Title: Protein content of single mouse hepatocytes across the liver lobule (rows 1–204 of 2661)

Hepatocytes were isolated from mouse liver and sorted one by one into 384-well plates for single-step digestion and label-free mass spectrometry. Hepatocytes differ by position in the lobule, between the portal and central veins, a pattern called zonation. Cells from the whole axis are pooled here, so proteins that are restricted to one zone appear as averages.

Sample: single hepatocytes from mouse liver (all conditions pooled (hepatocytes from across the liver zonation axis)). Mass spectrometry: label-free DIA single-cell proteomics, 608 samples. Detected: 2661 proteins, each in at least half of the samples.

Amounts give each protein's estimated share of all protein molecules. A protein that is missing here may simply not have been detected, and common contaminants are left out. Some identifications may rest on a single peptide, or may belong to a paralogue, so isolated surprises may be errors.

Hspe1: 2.7%, detected in 590 of 608; H4c1: 2.7%, detected in 550 of 608; Uox: 2.3%, detected in 522 of 608; Cox6c: 1.8%, detected in 605 of 608; Etfb: 1.6%, detected in 561 of 608; Ndufa4: 1.6%, detected in 602 of 608; Otc: 1.5%, detected in 527 of 608; Actg1: 1.4%, detected in 481 of 608; Ass1: 1.3%, detected in 438 of 608; Atp5f1a: 1.2%, detected in 389 of 608; Hmgcs2: 1.2%, detected in 499 of 608; Cycs: 1.2%, detected in 583 of 608; Glud1: 1.1%, detected in 504 of 608; Fabp1: 1.1%, detected in 585 of 608; Scp2: 1%, detected in 413 of 608; Atp5pf: 1%, detected in 602 of 608; Cox4i1: 1%, detected in 568 of 608; Acaa2: 0.95%, detected in 359 of 608; Mgst1: 0.91%, detected in 575 of 608; Cyb5a: 0.85%, detected in 594 of 608; Uqcrb: 0.8%, detected in 598 of 608; Cox5b: 0.7%, detected in 586 of 608; Mdh2: 0.67%, detected in 552 of 608; Atp5me: 0.65%, detected in 577 of 608; Etfa: 0.63%, detected in 515 of 608.
Atp5f1c: 0.62%, detected in 548 of 608; Rdh7: 0.58%, detected in 607 of 608; Pgrmc1: 0.55%, detected in 592 of 608; Atp5pb: 0.55%, detected in 514 of 608; Aldh4a1: 0.52%, detected in 542 of 608; Cat: 0.52%, detected in 404 of 608; Phb1: 0.48%, detected in 511 of 608; Uqcrq: 0.47%, detected in 593 of 608; Uqcrfs1: 0.45%, detected in 584 of 608; P4hb: 0.44%, detected in 420 of 608; Atp5po: 0.44%, detected in 525 of 608; Atp5f1b: 0.41%, detected in 305 of 608; Pc: 0.4%, detected in 483 of 608; Cox7a2: 0.4%, detected in 594 of 608; Aldh6a1: 0.39%, detected in 511 of 608; Alb: 0.38%, detected in 532 of 608; Hspa5: 0.36%, detected in 394 of 608; Ak2: 0.36%, detected in 402 of 608; Aass: 0.35%, detected in 485 of 608; Cisd1: 0.34%, detected in 525 of 608; Atp5f1d: 0.32%, detected in 592 of 608; Hint2: 0.32%, detected in 543 of 608; Ppib: 0.31%, detected in 530 of 608; Suclg1: 0.31%, detected in 428 of 608; Hspd1: 0.3%, detected in 324 of 608.
Nudt7: 0.3%, detected in 570 of 608; Decr1: 0.3%, detected in 489 of 608; Aldh2: 0.29%, detected in 476 of 608; Vdac1: 0.29%, detected in 530 of 608; Tst: 0.29%, detected in 583 of 608; Tmt1b: 0.28%, detected in 574 of 608; Nipsnap1: 0.28%, detected in 556 of 608; Suclg2: 0.27%, detected in 506 of 608; Acat1: 0.27%, detected in 362 of 608; Krt8: 0.27%, detected in 305 of 608; Hsp90b1: 0.27%, detected in 438 of 608; Rpl13: 0.27%, detected in 462 of 608; Actbl2: 0.27%, detected in 583 of 608; Sardh: 0.27%, detected in 421 of 608; Ndufa13: 0.26%, detected in 514 of 608; Fh: 0.26%, detected in 481 of 608; Rpl6: 0.26%, detected in 554 of 608; Hspa9: 0.26%, detected in 394 of 608; Rplp2: 0.26%, detected in 595 of 608; Hadha: 0.26%, detected in 473 of 608; Prdx5: 0.26%, detected in 493 of 608; Ces3a: 0.26%, detected in 535 of 608; Ndufa7: 0.26%, detected in 579 of 608; Sdha: 0.25%, detected in 546 of 608; Rpl38: 0.24%, detected in 601 of 608.
Ssr4: 0.24%, detected in 480 of 608; Acadl: 0.24%, detected in 528 of 608; Ak3: 0.24%, detected in 481 of 608; Acadm: 0.24%, detected in 481 of 608; Arg1: 0.23%, detected in 562 of 608; Pecr: 0.23%, detected in 585 of 608; Mtarc2: 0.23%, detected in 547 of 608; Dhrs4: 0.23%, detected in 520 of 608; H1-4: 0.22%, detected in 543 of 608; Fxyd1: 0.22%, detected in 590 of 608; Ivd: 0.22%, detected in 455 of 608; Aco2: 0.22%, detected in 439 of 608; Rpl27a: 0.22%, detected in 587 of 608; Rpl34: 0.22%, detected in 603 of 608; Rpl18: 0.22%, detected in 579 of 608; Ndufc2: 0.22%, detected in 596 of 608; Tufm: 0.21%, detected in 574 of 608; Rida: 0.21%, detected in 547 of 608; Atp5pd: 0.21%, detected in 537 of 608; Gcdh: 0.21%, detected in 533 of 608; Pdia3: 0.21%, detected in 446 of 608; Dlst: 0.21%, detected in 568 of 608; Cyb5r3: 0.2%, detected in 513 of 608; H1-0: 0.2%, detected in 462 of 608; Acsl1: 0.2%, detected in 482 of 608.
Rps25: 0.2%, detected in 605 of 608; Ehhadh: 0.2%, detected in 462 of 608; Calr: 0.19%, detected in 369 of 608; Prdx1: 0.19%, detected in 574 of 608; Acsf2: 0.19%, detected in 464 of 608; Ces1d: 0.19%, detected in 441 of 608; Rpl7a: 0.19%, detected in 562 of 608; Ndufb3: 0.19%, detected in 592 of 608; Ndufa2: 0.19%, detected in 606 of 608; Ndufb11: 0.19%, detected in 586 of 608; Rpl22: 0.19%, detected in 596 of 608; Keg1: 0.18%, detected in 558 of 608; Rps27a: 0.18%, detected in 599 of 608; Hadhb: 0.18%, detected in 536 of 608; Sdhb: 0.18%, detected in 541 of 608; Sucla2: 0.18%, detected in 443 of 608; Vdac2: 0.18%, detected in 520 of 608; Atp5mk: 0.18%, detected in 582 of 608; Rpl27: 0.18%, detected in 565 of 608; Cse1l: 0.18%, detected in 507 of 608; Sec61b: 0.18%, detected in 607 of 608; Acot13: 0.17%, detected in 525 of 608; Eci1: 0.17%, detected in 551 of 608; Ppia: 0.17%, detected in 546 of 608; Aifm1: 0.17%, detected in 530 of 608.
Gpx1: 0.17%, detected in 468 of 608; Rps9: 0.17%, detected in 528 of 608; Ugt1a9: 0.16%, detected in 529 of 608; Prdx3: 0.16%, detected in 590 of 608; Dbi: 0.16%, detected in 561 of 608; Mat1a: 0.16%, detected in 550 of 608; Rpl26: 0.16%, detected in 552 of 608; Rpl30: 0.16%; Etfdh: 0.16%, detected in 533 of 608; Bdh1: 0.16%, detected in 564 of 608; B2m: 0.16%, detected in 596 of 608; Rps16: 0.16%, detected in 574 of 608; Idh2: 0.16%, detected in 463 of 608; Ndufb4: 0.16%, detected in 537 of 608; Rps6: 0.16%, detected in 479 of 608; Echs1: 0.16%, detected in 559 of 608; Fmo5: 0.15%, detected in 388 of 608; Cyp2d10: 0.15%, detected in 525 of 608; Uqcrc1: 0.15%, detected in 557 of 608; Txn: 0.15%, detected in 601 of 608; Ndufa10: 0.15%, detected in 545 of 608; Hspa2: 0.15%, detected in 557 of 608; Hsd17b4: 0.15%, detected in 375 of 608; Acads: 0.15%, detected in 562 of 608; Ldha: 0.15%, detected in 516 of 608.
Lrrc59: 0.14%, detected in 536 of 608; Phb2: 0.14%, detected in 443 of 608; Hadh: 0.14%, detected in 464 of 608; Rpl8: 0.14%, detected in 528 of 608; Fkbp2: 0.14%, detected in 575 of 608; Gapdh: 0.14%, detected in 474 of 608; Pdhb: 0.14%, detected in 534 of 608; Chchd3: 0.14%, detected in 567 of 608; Slc25a15: 0.14%, detected in 499 of 608; Vdac3: 0.14%, detected in 539 of 608; Bckdha: 0.13%, detected in 550 of 608; Hnrnpa2b1: 0.13%, detected in 423 of 608; Fau: 0.13%, detected in 569 of 608; Aadac: 0.13%, detected in 581 of 608; Slc25a5: 0.13%, detected in 592 of 608; Ndufa5: 0.13%, detected in 589 of 608; Slc27a2: 0.13%, detected in 461 of 608; Atp5mf: 0.13%, detected in 589 of 608; Rps11: 0.13%, detected in 589 of 608; Aldh9a1: 0.13%, detected in 468 of 608; Rpl7: 0.13%, detected in 554 of 608; Gpd1: 0.13%, detected in 571 of 608; Rpl36a: 0.13%, detected in 597 of 608; Ugt2b17: 0.13%, detected in 575 of 608; Rarres2: 0.12%, detected in 395 of 608.
Rps13: 0.12%, detected in 588 of 608; Rpl23a: 0.12%, detected in 563 of 608; Rpl10a: 0.12%, detected in 505 of 608; Ces3b: 0.12%, detected in 559 of 608; Adh1: 0.12%, detected in 545 of 608; Ndufb8: 0.11%, detected in 603 of 608; Cyp2e1: 0.11%, detected in 490 of 608; Cs: 0.11%, detected in 582 of 608; Gatd3: 0.11%, detected in 480 of 608; Rps19: 0.11%, detected in 492 of 608; Slc38a3: 0.11%, detected in 595 of 608; Ebp: 0.11%, detected in 591 of 608; Rpn1: 0.11%, detected in 508 of 608; Slc25a13: 0.11%, detected in 409 of 608; Coq9: 0.11%, detected in 531 of 608; Nat8f2: 0.11%, detected in 596 of 608; Rpl29: 0.11%, detected in 551 of 608; Rps20: 0.11%, detected in 575 of 608; H1-3: 0.1%, detected in 309 of 608; Slc25a1: 0.1%, detected in 559 of 608; Grpel1: 0.1%, detected in 557 of 608; Ptms: 0.1%, detected in 510 of 608; Slc25a22: 0.1%, detected in 561 of 608; Rab7a: 0.1%, detected in 567 of 608; Rpl35a: 0.1%, detected in 584 of 608.
Atp1a1: 0.1%, detected in 419 of 608; Bphl: 0.1%, detected in 537 of 608; Gstp1: 0.1%, detected in 477 of 608; Uqcrc2: 0.1%, detected in 450 of 608.

Mitochondrial proteins dominate, including cytochrome c oxidase, ATP synthase and electron transfer flavoprotein subunits, which reflects the dense mitochondrial content of hepatocytes. Liver-specific metabolism is clearly represented: the urea-cycle enzymes ornithine transcarbamylase and argininosuccinate synthase, the ketogenic enzyme HMG-CoA synthase 2, liver fatty acid-binding protein, and the peroxisomal enzymes uricase and catalase. The 608 cells were taken from a small number of mice, so they are repeated measurements of few animals, not independent biological replicates.